**Positive-ion lipids of retina from female Cre-negative control mice**

These retinas were taken from female mice without Cre. The mice were controls in a study that deleted the cholesterol efflux transporters ABCA1 and ABCG1 in retinal pigment epithelium or in macrophages. ABCA1 and ABCG1 hand cholesterol and phospholipids from cells to apolipoprotein A-I and HDL. Positive-ion LC-MS favours choline and ethanolamine phospholipids, sphingomyelins and neutral glycerolipids such as di- and triacylglycerols.

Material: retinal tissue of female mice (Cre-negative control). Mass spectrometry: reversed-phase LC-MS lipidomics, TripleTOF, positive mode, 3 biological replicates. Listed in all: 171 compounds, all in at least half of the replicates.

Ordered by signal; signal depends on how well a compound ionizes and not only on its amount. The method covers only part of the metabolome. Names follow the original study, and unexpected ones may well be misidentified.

• PC 32:0
• SM 34:1
• PE 40:6
• PE 38:6
• SM 35:1
• PE 38:4
• SM 36:1
• PE P-40:6
• PE 40:7
• PE P-38:4
• PE P-38:6
• SM 32:2
• PE 38:5
• SM 36:2
• PC 35:2
• PE 40:5
• PE 36:4
• PE P-40:5
• LPC 16:0
• PE P-36:4
• PE P-38:5
• SM 34:2
• PE P-40:4
• PE 40:8
• PE 40:4
• PE 34:1
• PE P-36:5
• DG 38:4
• LPE 22:6
• LPC 18:0
• PE 34:2
• PE 42:8
• PE 36:5
• PE 36:2
• PC P-36:3
• PE P-34:0
• DG 36:4
• DG 40:6
• PE 38:7
• PE P-36:1
• LPE 18:0
• PE P-42:6
• DG 38:6
• TG 54:6
• SM 42:2
• SM 42:1
• DG 32:0
• PC 40:5
• PE 39:6
• PE P-36:2
• TG 60:12
• PC P-34:1
• PE 42:7
• SM 40:1
• PC 32:3
• TG 56:6
• TG 50:1
• PC 35:4
• PC 42:9
• TG 56:7
• LPC 19:0
• TG 52:1
• DG 34:0
• PC 38:4
• PE 36:6
• LPC P-18:0
• TG 52:2
• PE 38:2
• SM 37:1
• DG 38:5
• PE P-42:4
• LPE 20:4
• PC 50:6
• TG 54:5
• LPE 16:0
• PC P-34:2
• DG 38:3
• PE 42:5
• TG 52:3
• TG 50:2
• TG 50:0
• PC 40:8
• TG 54:4
• PC 42:10
• TG 54:3
• DG 36:3
• PE 32:1
• TG 56:5
• TG 52:4
• PC 48:6
• TG 62:12
• DG 44:12
• DG 42:10
• DG 36:2
• PC P-32:0
• TG 48:1
• PE 37:6
• TG 58:7
• PC 38:7
• TG 60:10
• TG 66:18
• TG 58:10
• SM 39:1
• DG 34:2
• TG 56:4
• LPE 18:1
• DG 36:1
• SM 33:1
• TG 54:2
• TG 53:0
• PE 42:11
• PE 34:3
• TG 58:6
• TG 50:3
• PE 46:10
• SM 41:1
• PC 42:11
• TG 56:8
• TG 58:8
• TG 58:9
• TG 54:7
• SM 37:2
• TG 52:0
• PC 30:1
• PC 40:9
• SM 41:2
• LPC 16:1
• TG 52:6
• SM 30:1
• DG 36:0
• TG 52:5
• TG 46:0
• PE P-36:0
• TG 48:2
• PC 42:4
• TG 62:11
• TG 46:1
• TG 54:1
• TG 58:5
• TG 48:3
• LPC 20:1
• SM 44:2
• DG 40:4
• TG 60:13
• LPC 14:0
• TG 50:4
• TG 58:11
• SM 34:0
• LPE 18:2
• TG 42:0
• LPC 22:5
• TG 46:2
• PC 34:4
• TG 56:9
• LPC 22:4
• TG 64:15
• LPC 15:0
• LPC P-20:0
• TG 50:5
• DG 35:1
• TG 44:1
• TG 54:8
• TG 62:14
• TG 64:16
• TG 51:1
• TG 49:2
• TG 49:1
• TG 53:1
• TG 44:2
• TG 58:1
• TG 56:0

PC 32:0, which in retina is largely dipalmitoyl phosphatidylcholine, leads the list, followed by SM 34:1 and the DHA-containing PE 40:6 and PE 38:6. Ethanolamine plasmalogens such as PE P-40:6 are also abundant. Lower-ranked PC 48:6 and PC 50:6 may correspond to the very-long-chain polyunsaturated phosphatidylcholines known from photoreceptors.